== Os11g0433500 (Protein transport protein SEC23) in Oryza sativa [Q0IT04] ==

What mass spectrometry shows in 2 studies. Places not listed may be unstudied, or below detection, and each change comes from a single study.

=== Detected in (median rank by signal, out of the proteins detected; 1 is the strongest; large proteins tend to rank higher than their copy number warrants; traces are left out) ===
shoot: #1300 of 4300 (1 study)
shoot (Oryza sativa with Rhizoctonia solani): #1300 of 4300 (1 study)
seedling: #1800 of 4200 (1 study)